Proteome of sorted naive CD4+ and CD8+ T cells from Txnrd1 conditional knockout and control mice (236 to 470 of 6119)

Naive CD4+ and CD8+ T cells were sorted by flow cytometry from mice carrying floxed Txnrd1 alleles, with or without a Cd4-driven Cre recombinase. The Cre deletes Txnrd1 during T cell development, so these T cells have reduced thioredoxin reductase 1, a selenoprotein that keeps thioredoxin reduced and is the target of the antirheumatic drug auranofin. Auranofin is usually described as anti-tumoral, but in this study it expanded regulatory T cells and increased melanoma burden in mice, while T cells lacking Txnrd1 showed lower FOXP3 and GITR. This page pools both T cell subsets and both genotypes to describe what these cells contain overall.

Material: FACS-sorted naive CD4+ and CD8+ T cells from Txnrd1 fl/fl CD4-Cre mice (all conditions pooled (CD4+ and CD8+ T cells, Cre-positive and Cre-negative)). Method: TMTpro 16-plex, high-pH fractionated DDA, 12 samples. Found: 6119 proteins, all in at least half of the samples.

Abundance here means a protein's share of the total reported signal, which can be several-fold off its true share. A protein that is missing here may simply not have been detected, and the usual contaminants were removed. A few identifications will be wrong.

- Matrin-3 (Matr3) [Q8K310]; 0.062%
- Prohibitin-2 (Phb2) [O35129]; 0.062%
- E3 ubiquitin-protein ligase RNF213 (Rnf213) [E9Q555]; 0.062%
- Engulfment and cell motility protein 1 (Elmo1) [Q8BPU7]; 0.062%
- UDP-glucose:glycoprotein glucosyltransferase 1 (Uggt1) [Q6P5E4]; 0.062%
- L-lactate dehydrogenase A chain (Ldha) [P06151]; 0.061%
- Peptidyl-prolyl cis-trans isomerase FKBP5 (Fkbp5) [Q64378]; 0.061%
- PDS5 cohesin associated factor B (Pds5b) [F8WHU5]; 0.061%
- Small ribosomal subunit protein uS4 (Rps9) [Q6ZWN5]; 0.061%
- Dedicator of cytokinesis protein 8 (Dock8) [Q8C147]; 0.061%
- T-complex protein 1 subunit alpha (Tcp1) [P11983]; 0.06%
- N-alpha-acetyltransferase 15, NatA auxiliary subunit (Naa15) [Q80UM3]; 0.06%
- Structural maintenance of chromosomes protein 2 (Smc2) [Q8CG48]; 0.06%
- Galectin-1 (Lgals1) [P16045]; 0.06%
- Tropomyosin 3, related sequence 7 (Tpm3-rs7) [D3Z2H9]; 0.06%
- H/ACA ribonucleoprotein complex subunit DKC1 (Dkc1) [Q9ESX5]; 0.06%
- D-3-phosphoglycerate dehydrogenase (Phgdh) [Q61753]; 0.06%
- Cytochrome c oxidase subunit 6B1 (Cox6b1) [P56391]; 0.059%
- SWI/SNF-related matrix-associated actin-dependent regulator of chromatin subfamily A member 4 (Smarca4) [Q3TKT4]; 0.059%
- KH domain-containing, RNA-binding, signal transduction-associated protein 1 (Khdrbs1) [Q60749]; 0.059%
- Nucleolar transcription factor 1 (Ubtf) [P25976]; 0.059%
- 14-3-3 protein zeta/delta (Ywhaz) [P63101]; 0.059%
- High mobility group protein B2 (Hmgb2) [P30681]; 0.059%
- Heterogeneous nuclear ribonucleoprotein U-like protein 2 (Hnrnpul2) [Q00PI9]; 0.059%
- DNA replication licensing factor MCM2 (Mcm2) [P97310]; 0.058%
- Small ribosomal subunit protein uS5 (Rps2) [P25444]; 0.058%
- Small ribosomal subunit protein eS4 (Rps4x) [P62702]; 0.058%
- Phosphoglycerate mutase 1 (Pgam1) [Q9DBJ1]; 0.058%
- Solute carrier family 25 member 3 (Slc25a3) [Q8VEM8]; 0.058%
- Rho GTPase-activating protein 45 (Arhgap45) [Q3TBD2]; 0.058%
- SNW domain-containing protein 1 (Snw1) [Q9CSN1]; 0.058%
- Integrin beta-2 (Itgb2) [P11835]; 0.058%
- Histone deacetylase complex subunit SAP18 (Sap18) [O55128]; 0.058%
- NADH-ubiquinone oxidoreductase 75 kDa subunit, mitochondrial (Ndufs1) [Q91VD9]; 0.058%
- Eukaryotic translation initiation factor 4 gamma 1 (Eif4g1) [Q6NZJ6]; 0.057%
- Nuclear pore complex protein Nup98-Nup96 (Nup98) [Q6PFD9]; 0.057%
- Coatomer subunit beta' (Copb2) [O55029]; 0.057%
- Lamin-B2 (Lmnb2) [P21619]; 0.057%
- 26S proteasome non-ATPase regulatory subunit 6 (Psmd6) [Q99JI4]; 0.057%
- T-complex protein 1 subunit beta (Cct2) [P80314]; 0.057%
- Small ribosomal subunit protein eS19 (Rps19) [Q9CZX8]; 0.056%
- Rho guanine nucleotide exchange factor 1 (Arhgef1) [Q61210]; 0.056%
- ATP-dependent RNA helicase DDX1 (Ddx1) [Q91VR5]; 0.056%
- Transcription factor 7 (Tcf7) [Q00417]; 0.056%
- Nucleoside diphosphate kinase B (Nme2) [Q01768]; 0.056%
- Non-selective voltage-gated ion channel VDAC1 (Vdac1) [Q60932]; 0.056%
- Nuclear pore complex protein Nup153 (Nup153) [E9Q3G8]; 0.056%
- Adenylyl cyclase-associated protein 1 (Cap1) [P40124]; 0.056%
- RNA binding motif protein, X-linked-like-1 (Rbmxl1) [Q91VM5]; 0.056%
- Histone H3.2 (H3c2) [P84228]; 0.055%
- Catalase (Cat) [P24270]; 0.055%
- Cullin-associated NEDD8-dissociated protein 1 (Cand1) [Q6ZQ38]; 0.055%
- Rho GDP-dissociation inhibitor 2 (Arhgdib) [Q61599]; 0.054%
- Aldehyde dehydrogenase, mitochondrial (Aldh2) [P47738]; 0.054%
- Importin-5 (Ipo5) [Q8BKC5]; 0.054%
- DNA mismatch repair protein Msh2 (Msh2) [P43247]; 0.054%
- Large ribosomal subunit protein eL24 (Rpl24) [Q8BP67]; 0.053%
- Protein SET (Set) [Q9EQU5]; 0.053%
- Heat shock protein 105 kDa (Hsph1) [Q61699]; 0.053%
- Large ribosomal subunit protein eL20 (Rpl18a) [P62717]; 0.053%
- Triosephosphate isomerase (Tpi1) [P17751]; 0.053%
- Exportin-1 (Xpo1) [Q6P5F9]; 0.053%
- Large ribosomal subunit protein eL28 (Rpl28) [P41105]; 0.053%
- T-complex protein 1 subunit epsilon (Cct5) [P80316]; 0.053%
- Extended synaptotagmin-1 (Esyt1) [Q3U7R1]; 0.053%
- Lysine--tRNA ligase (Kars1) [Q99MN1]; 0.052%
- Isoleucine--tRNA ligase, cytoplasmic (Iars1) [Q8BU30]; 0.052%
- Exosome RNA helicase MTR4 (Mtrex) [Q9CZU3]; 0.052%
- Non-selective voltage-gated ion channel VDAC2 (Vdac2) [Q60930]; 0.052%
- Stalled ribosome sensor GCN1 (Gcn1) [E9PVA8]; 0.052%
- SERPINE1 mRNA-binding protein 1 (Serbp1) [Q9CY58]; 0.052%
- Heterogeneous nuclear ribonucleoprotein A1 (Hnrnpa1) [P49312]; 0.052%
- Regulator of nonsense transcripts 1 (Upf1) [Q9EPU0]; 0.052%
- Exportin-2 (Cse1l) [Q9ERK4]; 0.052%
- Bifunctional purine biosynthesis protein ATIC (Atic) [Q9CWJ9]; 0.052%
- Trifunctional enzyme subunit beta, mitochondrial (Hadhb) [Q99JY0]; 0.052%
- ELAV-like protein 1 (Elavl1) [P70372]; 0.052%
- Pre-mRNA-processing factor 19 (Prpf19) [Q99KP6]; 0.052%
- Elongation factor Tu, mitochondrial (Tufm) [Q8BFR5]; 0.051%
- Large ribosomal subunit protein eL34 (Rpl34) [Q9D1R9]; 0.051%
- Dihydropyrimidinase-related protein 2 (Dpysl2) [O08553]; 0.051%
- Structural maintenance of chromosomes protein 4 (Smc4) [Q8CG47]; 0.051%
- RNA-binding protein 14 (Rbm14) [Q8C2Q3]; 0.051%
- Elongation factor 1-gamma (Eef1g) [Q9D8N0]; 0.051%
- Eukaryotic translation initiation factor 3 subunit C (Eif3c) [Q8R1B4]; 0.051%
- Coronin-7 (Coro7) [Q9D2V7]; 0.051%
- Probable ATP-dependent RNA helicase DDX46 (Ddx46) [Q569Z5]; 0.051%
- Lupus La protein homolog (Ssb) [P32067]; 0.051%
- Actin-related protein 2/3 complex subunit 1B (Arpc1b) [Q9WV32]; 0.051%
- Polypyrimidine tract-binding protein 1 (Ptbp1) [P17225]; 0.05%
- Cell cycle and apoptosis regulator protein 2 (Ccar2) [Q8VDP4]; 0.05%
- 10 kDa heat shock protein, mitochondrial (Hspe1) [Q64433]; 0.05%
- DNA mismatch repair protein Msh6 (Msh6) [P54276]; 0.05%
- Coatomer subunit alpha (Copa) [Q8CIE6]; 0.05%
- Small ribosomal subunit protein eS21 (Rps21) [Q9CQR2]; 0.05%
- Antigen peptide transporter 1 (Tap1) [P21958]; 0.05%
- Metaxin-2 (Mtx2) [O88441]; 0.05%
- Electrogenic aspartate/glutamate antiporter SLC25A12, mitochondrial (Slc25a12) [Q8BH59]; 0.05%
- Pre-mRNA-processing factor 40 homolog A (Prpf40a) [Q9R1C7]; 0.05%
- ATP-citrate synthase (Acly) [Q91V92]; 0.049%
- Hypoxia up-regulated protein 1 (Hyou1) [Q9JKR6]; 0.049%
- Large ribosomal subunit protein eL8 (Rpl7a) [P12970]; 0.049%
- Dipeptidyl peptidase 3 (Dpp3) [Q99KK7]; 0.049%
- Vesicle-associated membrane protein-associated protein A (Vapa) [Q9WV55]; 0.049%
- Mitochondrial import receptor subunit TOM70 (Tomm70) [Q9CZW5]; 0.049%
- NAD-dependent malic enzyme, mitochondrial (Me2) [Q99KE1]; 0.049%
- Large ribosomal subunit protein uL15 (Rpl27a) [P14115]; 0.049%
- Histone-binding protein RBBP7 (Rbbp7) [Q60973]; 0.049%
- DNA-directed RNA polymerase II subunit RPB1 (Polr2a) [P08775]; 0.048%
- Nucleoporin 205 (Nup205) [B9EJ54]; 0.048%
- SWI/SNF complex subunit SMARCC2 (Smarcc2) [Q6PDG5]; 0.048%
- Prelamin-A/C (Lmna) [P48678]; 0.048%
- Heterogeneous nuclear ribonucleoprotein F (Hnrnpf) [Q9Z2X1]; 0.048%
- Inorganic pyrophosphatase (Ppa1) [Q9D819]; 0.048%
- Importin subunit beta-1 (Kpnb1) [P70168]; 0.048%
- Ubiquitin carboxyl-terminal hydrolase 7 (Usp7) [Q6A4J8]; 0.047%
- Pinin (Pnn) [O35691]; 0.047%
- Valine--tRNA ligase (Vars1) [Q9Z1Q9]; 0.047%
- Cytoskeleton-associated protein 5 (Ckap5) [A2AGT5]; 0.047%
- Ubiquitin carboxyl-terminal hydrolase 5 (Usp5) [P56399]; 0.047%
- 2-oxoglutarate dehydrogenase complex component E1 (Ogdh) [Q60597]; 0.047%
- N-acetylneuraminate-9-phosphate synthase (Nans) [Q99J77]; 0.047%
- GTP-binding protein (Ifi47) [Q61635]; 0.047%
- Actin-related protein 2/3 complex subunit 4 (Arpc4) [P59999]; 0.047%
- Tyrosine--tRNA ligase, cytoplasmic (Yars1) [Q91WQ3]; 0.047%
- Nuclear pore complex protein Nup133 (Nup133) [Q8R0G9]; 0.047%
- Septin-9 (Septin9) [Q80UG5]; 0.047%
- Clathrin light chain A (Clta) [O08585]; 0.047%
- Serrate RNA effector molecule homolog (Srrt) [Q99MR6]; 0.046%
- Nucleolar protein 58 (Nop58) [Q6DFW4]; 0.046%
- 3-ketoacyl-CoA thiolase, mitochondrial (Acaa2) [Q8BWT1]; 0.046%
- Cytochrome c oxidase subunit 2 (Mtco2) [P00405]; 0.046%
- Large ribosomal subunit protein uL14 (Rpl23) [P62830]; 0.046%
- Isocitrate dehydrogenase [NAD] subunit alpha, mitochondrial (Idh3a) [Q9D6R2]; 0.046%
- TAR DNA-binding protein 43 (Tardbp) [Q921F2]; 0.046%
- GTP-binding protein 4 (Gtpbp4) [Q99ME9]; 0.046%
- Glutamine--tRNA ligase (Qars1) [Q8BML9]; 0.046%
- Small ribosomal subunit protein uS7 (Rps5) [P97461]; 0.046%
- Programmed cell death 6-interacting protein (Pdcd6ip) [Q9WU78]; 0.045%
- Serine/threonine-protein kinase 4 (Stk4) [Q9JI11]; 0.045%
- Acidic leucine-rich nuclear phosphoprotein 32 family member A (Anp32a) [O35381]; 0.045%
- Prolyl endopeptidase (Prep) [Q9QUR6]; 0.045%
- LIM and SH3 domain protein 1 (Lasp1) [Q61792]; 0.045%
- Annexin A2 (Anxa2) [P07356]; 0.045%
- Dedicator of cytokinesis protein 11 (Dock11) [A2AF47]; 0.045%
- Rho GDP-dissociation inhibitor 1 (Arhgdia) [Q99PT1]; 0.045%
- Delta(14)-sterol reductase LBR (Lbr) [Q3U9G9]; 0.045%
- Large ribosomal subunit protein uL11 (Rpl12) [P35979]; 0.045%
- Presequence protease, mitochondrial (Pitrm1) [Q8K411]; 0.045%
- Cohesin subunit SA-2 (Stag2) [O35638]; 0.045%
- FACT complex subunit SSRP1 (Ssrp1) [Q08943]; 0.045%
- Transgelin-2 (Tagln2) [Q9WVA4]; 0.045%
- Transcription elongation factor SPT5 (Supt5h) [O55201]; 0.044%
- Signal transducer and activator of transcription 1 (Stat1) [P42225]; 0.044%
- Myosin light polypeptide 6 (Myl6) [Q60605]; 0.044%
- Condensin complex subunit 1 (Ncapd2) [Q8K2Z4]; 0.044%
- Protein transport protein Sec31A (Sec31a) [Q3UPL0]; 0.044%
- Small ribosomal subunit protein uS9 (Rps16) [P14131]; 0.044%
- Serine/threonine-protein phosphatase PP1-alpha catalytic subunit (Ppp1ca) [P62137]; 0.044%
- Protein RRP5 homolog (Pdcd11) [Q6NS46]; 0.044%
- Keratin, type I cytoskeletal 18 (Krt18) [P05784]; 0.043%
- ATP synthase peripheral stalk subunit d, mitochondrial (Atp5pd) [Q9DCX2]; 0.043%
- Serine/arginine repetitive matrix protein 2 (Srrm2) [Q8BTI8]; 0.043%
- CCR4-NOT transcription complex subunit 1 (Cnot1) [Q6ZQ08]; 0.043%
- Short-chain specific acyl-CoA dehydrogenase, mitochondrial (Acads) [Q07417]; 0.043%
- Signal transducer and activator of transcription 5A (Stat5a) [P42230]; 0.043%
- DnaJ homolog subfamily A member 2 (Dnaja2) [Q9QYJ0]; 0.043%
- Guanine nucleotide-binding protein G(i) subunit alpha-2 (Gnai2) [P08752]; 0.043%
- Pro-interleukin-16 (Il16) [O54824]; 0.043%
- 14-3-3 protein epsilon (Ywhae) [P62259]; 0.042%
- 14-3-3 protein theta (Ywhaq) [P68254]; 0.042%
- Arginine--tRNA ligase, cytoplasmic (Rars1) [Q9D0I9]; 0.042%
- ATPase family AAA domain-containing protein 3A (Atad3a) [Q925I1]; 0.042%
- Large ribosomal subunit protein uL2 (Rpl8) [P62918]; 0.042%
- 5'-3' exoribonuclease 2 (Xrn2) [Q9DBR1]; 0.042%
- Y-box-binding protein 1 (Ybx1) [P62960]; 0.042%
- Platelet-derived growth factor receptor beta (Pdgfrb) [P05622]; 0.042%
- Endoplasmic reticulum aminopeptidase 1 (Erap1) [Q9EQH2]; 0.042%
- Large ribosomal subunit protein uL10 (Rplp0) [P14869]; 0.042%
- Alpha-actinin-1 (Actn1) [Q7TPR4]; 0.042%
- Protein SON (Son) [Q9QX47]; 0.042%
- SH3 domain-containing kinase-binding protein 1 (Sh3kbp1) [Q8R550]; 0.041%
- Replication protein A 70 kDa DNA-binding subunit (Rpa1) [Q8VEE4]; 0.041%
- Serine/threonine-protein phosphatase 2A 65 kDa regulatory subunit A alpha isoform (Ppp2r1a) [Q76MZ3]; 0.041%
- Eukaryotic peptide chain release factor GTP-binding subunit ERF3A (Gspt1/Gspt2) [Q8R050]; 0.041%
- DnaJ homolog subfamily C member 8 (Dnajc8) [Q6NZB0]; 0.041%
- Microtubule-actin cross-linking factor 1, isoforms 1/2/3/4 (Macf1) [Q9QXZ0]; 0.041%
- Dolichyl-diphosphooligosaccharide--protein glycosyltransferase subunit 2 (Rpn2) [Q9DBG6]; 0.041%
- Phosphatidylethanolamine-binding protein 1 (Pebp1) [P70296]; 0.041%
- Putative RNA-binding protein Luc7-like 2 (Luc7l2) [Q7TNC4]; 0.041%
- rRNA 2'-O-methyltransferase fibrillarin (Fbl) [P35550]; 0.041%
- Proteasome subunit alpha type-6 (Psma6) [Q9QUM9]; 0.041%
- Trifunctional purine biosynthetic protein adenosine-3 (Gart) [Q64737]; 0.041%
- Eukaryotic translation initiation factor 3 subunit L (Eif3l) [Q8QZY1]; 0.041%
- Keratin, type II cytoskeletal 8 (Krt8) [P11679]; 0.04%
- RuvB-like 2 (Ruvbl2) [Q9WTM5]; 0.04%
- Lon protease homolog, mitochondrial (Lonp1) [Q8CGK3]; 0.04%
- Glycogen phosphorylase, brain form (Pygb) [Q8CI94]; 0.04%
- E3 ubiquitin-protein ligase UHRF1 (Uhrf1) [Q8VDF2]; 0.04%
- Transformation/transcription domain-associated protein (Trrap) [Q80YV3]; 0.04%
- PC4 and SFRS1-interacting protein (Psip1) [Q99JF8]; 0.04%
- Calmodulin-3 (Calm3/Calm2/Calm1) [P0DP28]; 0.04%
- Protein PRRC2C (Prrc2c) [Q3TLH4]; 0.04%
- Malectin (Mlec) [Q6ZQI3]; 0.04%
- DNA replication licensing factor MCM7 (Mcm7) [Q61881]; 0.04%
- Peroxiredoxin-2 (Prdx2) [Q61171]; 0.04%
- Transcription elongation regulator 1 (Tcerg1) [Q8CGF7]; 0.04%
- Electron transfer flavoprotein subunit beta (Etfb) [Q9DCW4]; 0.04%
- SUMO-activating enzyme subunit 2 (Uba2) [Q9Z1F9]; 0.04%
- Actin-related protein 2 (Actr2) [P61161]; 0.04%
- DNA-directed RNA polymerase II subunit RPB2 (Polr2b) [Q8CFI7]; 0.039%
- Large ribosomal subunit protein eL27 (Rpl27) [P61358]; 0.039%
- Phenylalanine--tRNA ligase beta subunit (Farsb) [Q9WUA2]; 0.039%
- Bcl-2-associated transcription factor 1 (Bclaf1) [Q8K019]; 0.039%
- 4-trimethylaminobutyraldehyde dehydrogenase (Aldh9a1) [Q9JLJ2]; 0.039%
- Probable ATP-dependent RNA helicase DDX17 (Ddx17) [Q501J6]; 0.039%
- Protein polybromo-1 (Pbrm1) [Q8BSQ9]; 0.039%
- Cytochrome c oxidase subunit NDUFA4 (Ndufa4) [Q62425]; 0.039%
- SWI/SNF-related matrix-associated actin-dependent regulator of chromatin subfamily D member 2 (Smarcd2) [Q99JR8]; 0.039%
- Cold shock domain-containing protein E1 (Csde1) [Q91W50]; 0.039%
- 26S proteasome regulatory subunit 7 (Psmc2) [P46471]; 0.039%
- Ubiquitin-conjugating enzyme E2 variant 1 (Ube2v1) [Q9CZY3]; 0.039%
- Glycine--tRNA ligase (Gars1) [Q9CZD3]; 0.039%
- Histone H2A.V (H2az2/H2az1) [Q3THW5]; 0.039%
- Mitochondrial amidoxime reducing component 2 (Mtarc2) [Q922Q1]; 0.039%
- Ferritin heavy chain (Fth1) [P09528]; 0.039%
- Nuclear pore complex protein Nup155 (Nup155) [Q99P88]; 0.038%
- Mitogen-activated protein kinase 1 (Mapk1) [P63085]; 0.038%
- Elongation factor 1-beta (Eef1b) [O70251]; 0.038%
- Small ribosomal subunit protein uS12 (Rps23) [P62267]; 0.038%
- DNA polymerase delta catalytic subunit (Pold1) [P52431]; 0.038%
- ATP-dependent 6-phosphofructokinase, platelet type (Pfkp) [Q9WUA3]; 0.038%
- Transcription factor A, mitochondrial (Tfam) [P40630]; 0.038%
- ATP synthase F(1) complex subunit delta, mitochondrial (Atp5f1d) [Q9D3D9]; 0.038%
- Glutamate dehydrogenase 1, mitochondrial (Glud1) [P26443]; 0.038%